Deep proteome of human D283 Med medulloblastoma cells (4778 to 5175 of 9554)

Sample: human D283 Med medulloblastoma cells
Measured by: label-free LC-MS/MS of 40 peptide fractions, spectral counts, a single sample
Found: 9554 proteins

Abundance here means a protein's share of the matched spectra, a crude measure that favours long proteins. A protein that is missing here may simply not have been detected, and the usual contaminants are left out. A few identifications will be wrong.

rank	gene	protein_id	protein	abundance (ppm)
4778	DPY30	Q9C005	Protein dpy-30 homolog	52
4779	SF3B6	Q9Y3B4	Splicing factor 3B subunit 6	52
4780	CECR2	Q9BXF3	Chromatin remodeling regulator CECR2	52
4781	ACOX2	Q99424	Peroxisomal acyl-coenzyme A oxidase 2	52
4782	USP38	Q8NB14	Ubiquitin carboxyl-terminal hydrolase 38	52
4783	DHRS1	Q96LJ7	Dehydrogenase/reductase SDR family member 1	52
4784	SH2B1	Q9NRF2	SH2B adapter protein 1	52
4785	RCBTB1	Q8NDN9	RCC1 and BTB domain-containing protein 1	52
4786	VPS52	Q8N1B4	Vacuolar protein sorting-associated protein 52 homolog	52
4787	ZNF324	O75467	Zinc finger protein 324A	52
4788	MTSS2	Q765P7	Protein MTSS 2	52
4789	MBD4	O95243	Methyl-CpG-binding domain protein 4	52
4790	PTGS1	P23219	Prostaglandin G/H synthase 1	52
4791	ST3GAL1	Q11201	CMP-N-acetylneuraminate-beta-galactosamide-alpha-2,3-sialyltransferase 1	52
4792	MFSD10	Q14728	Major facilitator superfamily domain-containing protein 10	52
4793	MBTD1	Q05BQ5	MBT domain-containing protein 1	52
4794	IRAK4	Q9NWZ3	Interleukin-1 receptor-associated kinase 4	52
4795	POT1	Q9NUX5	Protection of telomeres protein 1	52
4796	PHF20	Q9BVI0	PHD finger protein 20	52
4797	MICU1	Q9BPX6	Calcium uptake protein 1, mitochondrial	52
4798	ST6GALNAC3	Q8NDV1	Alpha-N-acetylgalactosaminide alpha-2,6-sialyltransferase 3	52
4799	RDH13	Q8NBN7	Retinol dehydrogenase 13	52
4800	STK38	Q15208	Serine/threonine-protein kinase 38	52
4801	DCAF6	Q58WW2	DDB1- and CUL4-associated factor 6	52
4802	LCMT1	Q9UIC8	Leucine carboxyl methyltransferase 1	52
4803	SCPEP1	Q9HB40	Retinoid-inducible serine carboxypeptidase	52
4804	PDF	Q9HBH1	Peptide deformylase, mitochondrial	52
4805	MAPKAPK2	P49137	MAP kinase-activated protein kinase 2	52
4806	DPP7	Q9UHL4	Dipeptidyl peptidase 2	52
4807	FBXW11	Q9UKB1	F-box/WD repeat-containing protein 11	52
4808	NUP42	O15504	Nucleoporin NUP42	52
4809	MAP7	Q14244	Ensconsin	52
4810	PRPH	P41219	Peripherin	52
4811	EFNB1	P98172	Ephrin-B1	50
4812	GUCY1A2	P33402	Guanylate cyclase soluble subunit alpha-2	50
4813	YWHAQ	P27348	14-3-3 protein theta	50
4814	OSTC	Q9NRP0	Oligosaccharyltransferase complex subunit OSTC	50
4815	MYL6	P60660	Myosin light polypeptide 6	50
4816	RAB23	Q9ULC3	Ras-related protein Rab-23	50
4817	MIS12	Q9H081	Protein MIS12 homolog	50
4818	PDCD10	Q9BUL8	Programmed cell death protein 10	50
4819	ADO	Q96SZ5	2-aminoethanethiol dioxygenase	50
4820	NAA20	P61599	N-alpha-acetyltransferase 20	50
4821	BMI1	P35226	Polycomb complex protein BMI-1	50
4822	CROT	Q9UKG9	Peroxisomal carnitine O-octanoyltransferase	50
4823	PARD3B	Q8TEW8	Partitioning defective 3 homolog B	50
4824	PHLPP1	O60346	PH domain leucine-rich repeat-containing protein phosphatase 1	50
4825	SRSF6	Q13247	Serine/arginine-rich splicing factor 6	50
4826	ASCC1	Q8N9N2	Activating signal cointegrator 1 complex subunit 1	50
4827	GTF2E2	P29084	Transcription initiation factor IIE subunit beta	50
4828	SGF29	Q96ES7	SAGA-associated factor 29	50
4829	CDCA5	Q96FF9	Sororin	50
4830	PCGF1	Q9BSM1	Polycomb group RING finger protein 1	50
4831	LSM14B	Q9BX40	Protein LSM14 homolog B	50
4832	GMEB2	Q9UKD1	Glucocorticoid modulatory element-binding protein 2	50
4833	ABHD13	Q7L211	Protein ABHD13	50
4834	LPCAT3	Q6P1A2	Lysophospholipid acyltransferase 5	50
4835	FAM234A	Q9H0X4	Protein FAM234A	50
4836	NAPG	Q99747	Gamma-soluble NSF attachment protein	50
4837	PTPMT1	Q8WUK0	Phosphatidylglycerophosphatase and protein-tyrosine phosphatase 1	50
4838	GNB2	P62879	Guanine nucleotide-binding protein G(I)/G(S)/G(T) subunit beta-2	50
4839	WASH3P/WASH2P	C4AMC7	Putative WAS protein family homolog 3	50
4840	GLRX3	O76003	Glutaredoxin-3	50
4841	TOE1	Q96GM8	Target of EGR1 protein 1	50
4842	CORO2B	Q9UQ03	Coronin-2B	50
4843	LTBP1	Q14766	Latent-transforming growth factor beta-binding protein 1	50
4844	EPHB4	P54760	Ephrin type-B receptor 4	50
4845	SPC24	Q8NBT2	Kinetochore protein Spc24	50
4846	PRR3	P79522	Proline-rich protein 3	50
4847	CMPK1	P30085	UMP-CMP kinase	50
4848	CDIPT	O14735	CDP-diacylglycerol--inositol 3-phosphatidyltransferase	50
4849	MAGI3	Q5TCQ9	Membrane-associated guanylate kinase, WW and PDZ domain-containing protein 3	50
4850	RGPD8	O14715	RANBP2-like and GRIP domain-containing protein 8	50
4851	ARID5B	Q14865	AT-rich interactive domain-containing protein 5B	50
4852	DUS2	Q9NX74	tRNA-dihydrouridine(20) synthase [NAD(P)+]-like	50
4853	TRAK2	O60296	Trafficking kinesin-binding protein 2	50
4854	GAS2L1	Q99501	GAS2-like protein 1	50
4855	SMYD4	Q8IYR2	Protein-lysine N-methyltransferase SMYD4	50
4856	ALPG	P10696	Alkaline phosphatase, germ cell type	50
4857	RC3H2	Q9HBD1	Roquin-2	50
4858	SLIT2	O94813	Slit homolog 2 protein	50
4859	RTEL1	Q9NZ71	Regulator of telomere elongation helicase 1	50
4860	DDX12P	Q92771	Putative ATP-dependent DNA helicase DDX12	50
4861	SNF8	Q96H20	Vacuolar-sorting protein SNF8	50
4862	CHCHD5	Q9BSY4	Coiled-coil-helix-coiled-coil-helix domain-containing protein 5	50
4863	ZNF580	Q9UK33	Zinc finger protein 580	50
4864	STON1	Q9Y6Q2	Stonin-1	50
4865	HMGCR	P04035	3-hydroxy-3-methylglutaryl-coenzyme A reductase	50
4866	PRIM1	P49642	DNA primase small subunit	50
4867	CEP63	Q96MT8	Centrosomal protein of 63 kDa	50
4868	FTO	Q9C0B1	Alpha-ketoglutarate-dependent dioxygenase FTO	50
4869	FAM118A	Q9NWS6	Protein FAM118A	50
4870	METTL14	Q9HCE5	N(6)-adenosine-methyltransferase non-catalytic subunit METTL14	50
4871	AMDHD2	Q9Y303	N-acetylglucosamine-6-phosphate deacetylase	50
4872	CGN	Q9P2M7	Cingulin	50
4873	ZFYVE1	Q9HBF4	Zinc finger FYVE domain-containing protein 1	50
4874	FCSK	Q8N0W3	L-fucose kinase	50
4875	SLITRK4	Q8IW52	SLIT and NTRK-like protein 4	50
4876	CPNE7	Q9UBL6	Copine-7	50
4877	SNTB1	Q13884	Beta-1-syntrophin	50
4878	PTPRM	P28827	Receptor-type tyrosine-protein phosphatase mu	50
4879	DENND5B	Q6ZUT9	DENN domain-containing protein 5B	50
4880	PLEKHF2	Q9H8W4	Pleckstrin homology domain-containing family F member 2	50
4881	MPND	Q8N594	MPN domain-containing protein	50
4882	TSTD2	Q5T7W7	Thiosulfate sulfurtransferase/rhodanese-like domain-containing protein 2	50
4883	CEP164	Q9UPV0	Centrosomal protein of 164 kDa	50
4884	CHMP5	Q9NZZ3	Charged multivesicular body protein 5	50
4885	LYPLA1	O75608	Acyl-protein thioesterase 1	50
4886	GLI4	P10075	Zinc finger protein GLI4	50
4887	DHODH	Q02127	Dihydroorotate dehydrogenase (quinone), mitochondrial	50
4888	PDIA2	Q13087	Protein disulfide-isomerase A2	50
4889	ZMYND11	Q15326	Zinc finger MYND domain-containing protein 11	50
4890	AADAT	Q8N5Z0	Kynurenine/alpha-aminoadipate aminotransferase, mitochondrial	50
4891	GALM	Q96C23	Galactose mutarotase	50
4892	ITPA	Q9BY32	Inosine triphosphate pyrophosphatase	50
4893	NAA50	Q9GZZ1	N-alpha-acetyltransferase 50	50
4894	SLC6A15	Q9H2J7	Sodium-dependent neutral amino acid transporter B(0)AT2	50
4895	FBXL4	Q9UKA2	F-box/LRR-repeat protein 4	50
4896	GPS1	Q13098	COP9 signalosome complex subunit 1	50
4897	SLC12A9	Q9BXP2	Solute carrier family 12 member 9	50
4898	NOB1	Q9ULX3	RNA-binding protein NOB1	50
4899	SLC38A10	Q9HBR0	Solute carrier family 38 member 10	50
4900	SCARF2	Q96GP6	Scavenger receptor class F member 2	50
4901	TRIM41	Q8WV44	E3 ubiquitin-protein ligase TRIM41	50
4902	CYP1B1	Q16678	Cytochrome P450 1B1	50
4903	FLYWCH1	Q4VC44	FLYWCH-type zinc finger-containing protein 1	50
4904	SLC27A3	Q5K4L6	Long-chain fatty acid transport protein 3	50
4905	ZNF552	Q9H707	Zinc finger protein 552	50
4906	TADA2B	Q86TJ2	Transcriptional adapter 2-beta	50
4907	RPUSD4	Q96CM3	Pseudouridylate synthase RPUSD4, mitochondrial	50
4908	PAM16	Q9Y3D7	Mitochondrial import inner membrane translocase subunit TIM16	50
4909	SAPCD2	Q86UD0	Suppressor APC domain-containing protein 2	50
4910	SGSH	P51688	N-sulphoglucosamine sulphohydrolase	50
4911	MAP3K7	O43318	Mitogen-activated protein kinase kinase kinase 7	50
4912	DNMT3B	Q9UBC3	DNA (cytosine-5)-methyltransferase 3B	50
4913	GTPBP3	Q969Y2	5-taurinomethyluridine-[tRNA] synthase subunit GTPB3, mitochondrial	50
4914	ARB2A	Q8WUF8	Cotranscriptional regulator ARB2A	50
4915	UBE2Q1	Q7Z7E8	Ubiquitin-conjugating enzyme E2 Q1	50
4916	ANKRD13A	Q8IZ07	Ankyrin repeat domain-containing protein 13A	50
4917	MAP2K4	P45985	Dual specificity mitogen-activated protein kinase kinase 4	49
4918	ZNF184	Q99676	Zinc finger protein 184	49
4919	GPATCH4	Q5T3I0	G patch domain-containing protein 4	49
4920	AP4E1	Q9UPM8	AP-4 complex subunit epsilon-1	49
4921	ASB6	Q9NWX5	Ankyrin repeat and SOCS box protein 6	49
4922	GPATCH2	Q9NW75	G patch domain-containing protein 2	49
4923	MRTFA	Q969V6	Myocardin-related transcription factor A	49
4924	TMUB2	Q71RG4	Transmembrane and ubiquitin-like domain-containing protein 2	49
4925	MMP15	P51511	Matrix metalloproteinase-15	49
4926	DNAJB4	Q9UDY4	DnaJ homolog subfamily B member 4	49
4927	PSMB6	P28072	Proteasome subunit beta type-6	49
4928	TRPC4AP	Q8TEL6	Short transient receptor potential channel 4-associated protein	49
4929	ZNF507	Q8TCN5	Zinc finger protein 507	49
4930	NEIL3	Q8TAT5	Endonuclease 8-like 3	49
4931	FAM184A	Q8NB25	Protein FAM184A	49
4932	RASA2	Q15283	Ras GTPase-activating protein 2	49
4933	CEP170B	Q9Y4F5	Centrosomal protein of 170 kDa protein B	49
4934	PNPLA8	Q9NP80	Calcium-independent phospholipase A2-gamma	49
4935	EGFLAM	Q63HQ2	Pikachurin	49
4936	AP5Z1	O43299	AP-5 complex subunit zeta-1	49
4937	GALT	P07902	Galactose-1-phosphate uridylyltransferase	49
4938	PRKCI	P41743	Protein kinase C iota type	49
4939	MLEC	Q14165	Malectin	49
4940	KLHDC2	Q9Y2U9	Kelch domain-containing protein 2	49
4941	TMEM62	Q0P6H9	Transmembrane protein 62	49
4942	VIPAS39	Q9H9C1	Spermatogenesis-defective protein 39 homolog	49
4943	TBCEL	Q5QJ74	Tubulin-specific chaperone cofactor E-like protein	49
4944	SIRT1	Q96EB6	NAD-dependent protein deacetylase sirtuin-1	49
4945	FKRP	Q9H9S5	Ribitol 5-phosphate transferase FKRP	49
4946	EBF1	Q9UH73	Transcription factor COE1	49
4947	FUT4	P22083	Alpha-(1,3)-fucosyltransferase 4	49
4948	LRCH4	O75427	Leucine-rich repeat and calponin homology domain-containing protein 4	49
4949	ZNF354A	O60765	Zinc finger protein 354A	49
4950	TRAF5	O00463	TNF receptor-associated factor 5	49
4951	LRP8	Q14114	Low-density lipoprotein receptor-related protein 8	49
4952	C15orf39	Q6ZRI6	Uncharacterized protein C15orf39	49
4953	FBH1	Q8NFZ0	F-box DNA helicase 1	49
4954	TRAF3	Q13114	TNF receptor-associated factor 3	49
4955	KMT5B	Q4FZB7	Histone-lysine N-methyltransferase KMT5B	49
4956	TTC38	Q5R3I4	Tetratricopeptide repeat protein 38	49
4957	FHL3	Q13643	Four and a half LIM domains protein 3	49
4958	SCYL3	Q8IZE3	Protein-associating with the carboxyl-terminal domain of ezrin	49
4959	PLBD2	Q8NHP8	Putative phospholipase B-like 2	49
4960	TRMT2B	Q96GJ1	tRNA (uracil-5-)-methyltransferase homolog B	49
4961	CNOT6L	Q96LI5	CCR4-NOT transcription complex subunit 6-like	49
4962	KCNH6	Q9H252	Voltage-gated inwardly rectifying potassium channel KCNH6	49
4963	TPT1	P13693	Translationally-controlled tumor protein	49
4964	TPD52L2	O43399	Tumor protein D54	49
4965	PFDN6	O15212	Prefoldin subunit 6	49
4966	LIN7C	Q9NUP9	Protein lin-7 homolog C	49
4967	ABCD4	O14678	Lysosomal cobalamin transporter ABCD4	49
4968	E2F3	O00716	Transcription factor E2F3	49
4969	FHIP2B	Q86V87	FHF complex subunit HOOK-interacting protein 2B	49
4970	PCYT1A	P49585	Choline-phosphate cytidylyltransferase A	49
4971	MTPN	P58546	Myotrophin	49
4972	ZNF496	Q96IT1	Zinc finger protein 496	49
4973	BORCS5	Q969J3	BLOC-1-related complex subunit 5	49
4974	FLT1	P17948	Vascular endothelial growth factor receptor 1	49
4975	TIMM8B	Q9Y5J9	Mitochondrial import inner membrane translocase subunit Tim8 B	49
4976	MRPS33	Q9Y291	Small ribosomal subunit protein mS33	49
4977	TMEM9	Q9P0T7	Proton-transporting V-type ATPase complex assembly regulator TMEM9	49
4978	SH3BGRL3	Q9H299	SH3 domain-binding glutamic acid-rich-like protein 3	49
4979	C1orf174	Q8IYL3	UPF0688 protein C1orf174	49
4980	MAP4K5	Q9Y4K4	Mitogen-activated protein kinase kinase kinase kinase 5	49
4981	EML1	O00423	Echinoderm microtubule-associated protein-like 1	49
4982	STARD7	Q9NQZ5	StAR-related lipid transfer protein 7, mitochondrial	49
4983	ARMT1	Q9H993	Damage-control phosphatase ARMT1	49
4984	PXYLP1	Q8TE99	2-phosphoxylose phosphatase 1	49
4985	RRP15	Q9Y3B9	RRP15-like protein	49
4986	PARD6B	Q9BYG5	Partitioning defective 6 homolog beta	49
4987	FIZ1	Q96SL8	Flt3-interacting zinc finger protein 1	49
4988	MED8	Q96G25	Mediator of RNA polymerase II transcription subunit 8	49
4989	CTC1	Q2NKJ3	CST complex subunit CTC1	49
4990	DDX59	Q5T1V6	Probable ATP-dependent RNA helicase DDX59	49
4991	ATAD3B	Q5T9A4	ATPase family AAA domain-containing protein 3B	49
4992	GNB1L	Q9BYB4	Guanine nucleotide-binding protein subunit beta-like protein 1	49
4993	ZGRF1	Q86YA3	5'-3' DNA helicase ZGRF1	49
4994	ANO8	Q9HCE9	Anoctamin-8	49
4995	RIPOR1	Q6ZS17	Rho family-interacting cell polarization regulator 1	49
4996	ZNF652	Q9Y2D9	Zinc finger protein 652	49
4997	ZMIZ1	Q9ULJ6	Zinc finger MIZ domain-containing protein 1	49
4998	MRPL1	Q9BYD6	Large ribosomal subunit protein uL1m	49
4999	NEU1	Q99519	Sialidase-1	49
5000	ARIH2	O95376	E3 ubiquitin-protein ligase ARIH2	49
5001	VASH1	Q7L8A9	Tubulinyl-Tyr carboxypeptidase 1	49
5002	BRMS1L	Q5PSV4	Breast cancer metastasis-suppressor 1-like protein	49
5003	MRPL23	Q16540	Large ribosomal subunit protein uL23m	49
5004	KDSR	Q06136	3-ketodihydrosphingosine reductase	49
5005	DCK	P27707	Deoxycytidine kinase	49
5006	TK1	P04183	Thymidine kinase, cytosolic	49
5007	PANX1	Q96RD7	Pannexin-1	49
5008	TOMM40L	Q969M1	Mitochondrial import receptor subunit TOM40B	49
5009	IGSF11	Q5DX21	Immunoglobulin superfamily member 11	49
5010	TP53I11	O14683	Tumor protein p53-inducible protein 11	49
5011	UTP3	Q9NQZ2	Something about silencing protein 10	49
5012	PTDSS2	Q9BVG9	Phosphatidylserine synthase 2	49
5013	TMA16	Q96EY4	Translation machinery-associated protein 16	49
5014	FAM168A	Q92567	Protein FAM168A	49
5015	SETD7	Q8WTS6	Histone-lysine N-methyltransferase SETD7	49
5016	SLC6A9	P48067	Sodium- and chloride-dependent glycine transporter 1	49
5017	ARHGAP39	Q9C0H5	Rho GTPase-activating protein 39	49
5018	ACAP2	Q15057	Arf-GAP with coiled-coil, ANK repeat and PH domain-containing protein 2	49
5019	DGUOK	Q16854	Deoxyguanosine kinase, mitochondrial	49
5020	PAFAH1B2	P68402	Platelet-activating factor acetylhydrolase IB subunit alpha2	49
5021	KDELR1	P24390	ER lumen protein-retaining receptor 1	49
5022	COQ9	O75208	Ubiquinone biosynthesis protein COQ9, mitochondrial	49
5023	PPP4C	P60510	Serine/threonine-protein phosphatase 4 catalytic subunit	49
5024	FAM83D	Q9H4H8	Protein FAM83D	49
5025	MYC	P01106	Myc proto-oncogene protein	49
5026	NANS	Q9NR45	N-acetylneuraminate-9-phosphate synthase	49
5027	MYLK	Q15746	Myosin light chain kinase, smooth muscle	49
5028	NPRL3	Q12980	GATOR1 complex protein NPRL3	49
5029	RPP40	O75818	Ribonuclease P protein subunit p40	49
5030	GCAT	O75600	2-amino-3-ketobutyrate coenzyme A ligase, mitochondrial	49
5031	NFIX	Q14938	Nuclear factor 1 X-type	49
5032	RNF10	Q8N5U6	E3 ubiquitin-protein ligase RNF10	49
5033	TRIM65	Q6PJ69	E3 ubiquitin-protein ligase TRIM65	49
5034	FBXO5	Q9UKT4	F-box only protein 5	49
5035	CAMK1	Q14012	Calcium/calmodulin-dependent protein kinase type 1	49
5036	PPARD	Q03181	Peroxisome proliferator-activated receptor delta	49
5037	STAMBP	O95630	STAM-binding protein	49
5038	TOM1	O60784	Target of Myb1 membrane trafficking protein	49
5039	TNS1	Q9HBL0	Tensin-1	49
5040	PER1	O15534	Period circadian protein homolog 1	49
5041	KANSL3	Q9P2N6	KAT8 regulatory NSL complex subunit 3	47
5042	LARGE1	O95461	Xylosyl- and glucuronyltransferase LARGE1	47
5043	KMT2E	Q8IZD2	Inactive histone-lysine N-methyltransferase 2E	47
5044	MCPH1	Q8NEM0	Microcephalin	47
5045	HASPIN	Q8TF76	Serine/threonine-protein kinase haspin	47
5046	CIAO2B	Q9Y3D0	Cytosolic iron-sulfur assembly component 2B	47
5047	PPM1H	Q9ULR3	Protein phosphatase 1H	47
5048	MID1	O15344	E3 ubiquitin-protein ligase Midline-1	47
5049	MBD2	Q9UBB5	Methyl-CpG-binding domain protein 2	47
5050	RAB13	P51153	Ras-related protein Rab-13	47
5051	NDUFA10	O95299	NADH dehydrogenase [ubiquinone] 1 alpha subcomplex subunit 10, mitochondrial	47
5052	MT-CO1	P00395	Cytochrome c oxidase subunit 1	47
5053	SURF1	Q15526	Surfeit locus protein 1	47
5054	STXBP6	Q8NFX7	Syntaxin-binding protein 6	47
5055	FAM136A	Q96C01	Protein FAM136A	47
5056	AGAP3	Q96P47	Arf-GAP with GTPase, ANK repeat and PH domain-containing protein 3	47
5057	PRKCA	P17252	Protein kinase C alpha type	47
5058	UBE2G2	P60604	Ubiquitin-conjugating enzyme E2 G2	47
5059	STX4	Q12846	Syntaxin-4	47
5060	CYBC1	Q9BQA9	Cytochrome b-245 chaperone 1	47
5061	ERG28	Q9UKR5	Ergosterol biosynthetic protein 28 homolog	47
5062	MARCHF6	O60337	E3 ubiquitin-protein ligase MARCHF6	47
5063	GBP1	P32455	Guanylate-binding protein 1	47
5064	WNT5A	P41221	Protein Wnt-5a	47
5065	HSD17B7	P56937	3-keto-steroid reductase/17-beta-hydroxysteroid dehydrogenase 7	47
5066	TDG	Q13569	G/T mismatch-specific thymine DNA glycosylase	47
5067	ZIC1	Q15915	Zinc finger protein ZIC 1	47
5068	CENPU	Q71F23	Centromere protein U	47
5069	DPF3	Q92784	Zinc finger protein DPF3	47
5070	TRAF4	Q9BUZ4	TNF receptor-associated factor 4	47
5071	NUFIP1	Q9UHK0	FMR1-interacting protein NUFIP1	47
5072	IFRD1	O00458	Interferon-related developmental regulator 1	47
5073	ZNF250	P15622	Zinc finger protein 250	47
5074	TULP4	Q9NRJ4	Tubby-related protein 4	47
5075	TTC31	Q49AM3	Tetratricopeptide repeat protein 31	47
5076	APBB2	Q92870	Amyloid beta precursor protein binding family B member 2	47
5077	VRK3	Q8IV63	Serine/threonine-protein kinase VRK3	47
5078	TMEM132B	Q14DG7	Transmembrane protein 132B	47
5079	IFT88	Q13099	Intraflagellar transport protein 88 homolog	47
5080	ARFGAP3	Q9NP61	ADP-ribosylation factor GTPase-activating protein 3	47
5081	NAB2	Q15742	NGFI-A-binding protein 2	47
5082	SLC8A1	P32418	Sodium/calcium exchanger 1	47
5083	SOWAHC	Q53LP3	Ankyrin repeat domain-containing protein SOWAHC	47
5084	DCAF12	Q5T6F0	DDB1- and CUL4-associated factor 12	47
5085	STRADA	Q7RTN6	STE20-related kinase adapter protein alpha	47
5086	JMY	Q8N9B5	Junction-mediating and -regulatory protein	47
5087	BBS1	Q8NFJ9	BBSome complex member BBS1	47
5088	ZNF622	Q969S3	Cytoplasmic 60S subunit biogenesis factor ZNF622	47
5089	SH3KBP1	Q96B97	SH3 domain-containing kinase-binding protein 1	47
5090	HAUS4	Q9H6D7	HAUS augmin-like complex subunit 4	47
5091	USP42	Q9H9J4	Ubiquitin carboxyl-terminal hydrolase 42	47
5092	POFUT2	Q9Y2G5	GDP-fucose protein O-fucosyltransferase 2	47
5093	JRKL	Q9Y4A0	Jerky protein homolog-like	47
5094	MID1IP1	Q9NPA3	Mid1-interacting protein 1	47
5095	NDUFAF1	Q9Y375	Complex I intermediate-associated protein 30, mitochondrial	47
5096	TENT4B	Q8NDF8	Terminal nucleotidyltransferase 4B	47
5097	MTERF4	Q7Z6M4	Transcription termination factor 4, mitochondrial	47
5098	LACTB2	Q53H82	Endoribonuclease LACTB2	47
5099	PRR11	Q96HE9	Proline-rich protein 11	47
5100	TRMT13	Q9NUP7	tRNA:m(4)X modification enzyme TRM13 homolog	47
5101	GPRC5B	Q9NZH0	G-protein coupled receptor family C group 5 member B	47
5102	TRIP10	Q15642	Cdc42-interacting protein 4	47
5103	RPUSD3	Q6P087	Mitochondrial mRNA pseudouridine synthase RPUSD3	47
5104	ARMC10	Q8N2F6	Armadillo repeat-containing protein 10	47
5105	C1GALT1C1	Q96EU7	C1GALT1-specific chaperone 1	47
5106	CRELD1	Q96HD1	Protein disulfide isomerase CRELD1	47
5107	SPIN1	Q9Y657	Spindlin-1	47
5108	SNRPF	P62306	Small nuclear ribonucleoprotein F	47
5109	TTYH3	Q9C0H2	Protein tweety homolog 3	47
5110	METTL1	Q9UBP6	tRNA (guanine-N(7)-)-methyltransferase	47
5111	AGPAT3	Q9NRZ7	1-acyl-sn-glycerol-3-phosphate acyltransferase gamma	47
5112	RMND5A	Q9H871	E3 ubiquitin-protein transferase RMND5A	47
5113	ATG5	Q9H1Y0	Autophagy protein 5	47
5114	CHPF2	Q9P2E5	Chondroitin sulfate glucuronyltransferase	47
5115	FER	P16591	Tyrosine-protein kinase Fer	47
5116	PALS2	Q9NZW5	Protein PALS2	47
5117	ZNF143	P52747	Zinc finger protein 143	47
5118	MORF4L2	Q15014	Mortality factor 4-like protein 2	47
5119	APOE	P02649	Apolipoprotein E	47
5120	FOXG1	P55316	Forkhead box protein G1	47
5121	HAGH	Q16775	Hydroxyacylglutathione hydrolase, mitochondrial	47
5122	GOLM2	Q6P4E1	Protein GOLM2	47
5123	CLYBL	Q8N0X4	Citramalyl-CoA lyase, mitochondrial	47
5124	P3H4	Q92791	Endoplasmic reticulum protein SC65	47
5125	TOLLIP	Q9H0E2	Toll-interacting protein	47
5126	ZNF800	Q2TB10	Zinc finger protein 800	47
5127	MCOLN1	Q9GZU1	Mucolipin-1	47
5128	MIGA1	Q8NAN2	Mitoguardin 1	47
5129	ZFHX2	Q9C0A1	Zinc finger homeobox protein 2	47
5130	PRAG1	Q86YV5	Inactive tyrosine-protein kinase PRAG1	47
5131	ZBTB14	O43829	Zinc finger and BTB domain-containing protein 14	47
5132	ZNF76	P36508	Zinc finger protein 76	47
5133	ACY1	Q03154	Aminoacylase-1	47
5134	PFN2	P35080	Profilin-2	47
5135	USP31	Q70CQ4	Ubiquitin carboxyl-terminal hydrolase 31	47
5136	ODF2	Q5BJF6	Outer dense fiber protein 2	47
5137	MERTK	Q12866	Tyrosine-protein kinase Mer	47
5138	AREL1	O15033	Apoptosis-resistant E3 ubiquitin protein ligase 1	47
5139	RAB31	Q13636	Ras-related protein Rab-31	47
5140	SCD5	Q86SK9	Stearoyl-CoA desaturase 5	47
5141	FAM210A	Q96ND0	Protein FAM210A	47
5142	SDHC	Q99643	Succinate dehydrogenase cytochrome b560 subunit, mitochondrial	47
5143	GRID1	Q9ULK0	Glutamate receptor ionotropic, delta-1	47
5144	RGS12	O14924	Regulator of G-protein signaling 12	47
5145	ARL14EP	Q8N8R7	ARL14 effector protein	45
5146	MAD2L1	Q13257	Mitotic spindle assembly checkpoint protein MAD2A	45
5147	ZNF616	Q08AN1	Zinc finger protein 616	45
5148	IGBP1	P78318	Immunoglobulin-binding protein 1	45
5149	PPP3CA	Q08209	Protein phosphatase 3 catalytic subunit alpha	45
5150	PTPN3	P26045	Tyrosine-protein phosphatase non-receptor type 3	45
5151	TYRO3	Q06418	Tyrosine-protein kinase receptor TYRO3	45
5152	SNAP91	O60641	Clathrin coat assembly protein AP180	45
5153	TIMM23	O14925	Mitochondrial import inner membrane translocase subunit Tim23	45
5154	PPM1G	O15355	Protein phosphatase 1G	45
5155	ZNF48	Q96MX3	Zinc finger protein 48	45
5156	FAM50A	Q14320	Protein FAM50A	45
5157	ANKRD46	Q86W74	Ankyrin repeat domain-containing protein 46	45
5158	MBLAC2	Q68D91	Acyl-coenzyme A thioesterase MBLAC2	45
5159	TMEM160	Q9NX00	Transmembrane protein 160	45
5160	MED29	Q9NX70	Mediator of RNA polymerase II transcription subunit 29	45
5161	CNTNAP3	Q9BZ76	Contactin-associated protein-like 3	45
5162	HIPK1	Q86Z02	Homeodomain-interacting protein kinase 1	45
5163	PDCL	Q13371	Phosducin-like protein	45
5164	BARGIN	Q6ZT62	Bargin	45
5165	STEAP3	Q658P3	Metalloreductase STEAP3	45
5166	RHBDF2	Q6PJF5	Inactive rhomboid protein 2	45
5167	TBC1D8B	Q0IIM8	TBC1 domain family member 8B	45
5168	CYB5R4	Q7L1T6	Cytochrome b5 reductase 4	45
5169	TMTC2	Q8N394	Protein O-mannosyl-transferase TMTC2	45
5170	CMTR2	Q8IYT2	Cap-specific mRNA (nucleoside-2'-O-)-methyltransferase 2	45
5171	PPP2R3C	Q969Q6	Serine/threonine-protein phosphatase 2A regulatory subunit B'' subunit gamma	45
5172	SLC35B2	Q8TB61	Adenosine 3'-phospho 5'-phosphosulfate transporter 1	45
5173	KIT	P10721	Mast/stem cell growth factor receptor Kit	45
5174	MET	P08581	Hepatocyte growth factor receptor	45
5175	MAP2K6	P52564	Dual specificity mitogen-activated protein kinase kinase 6	45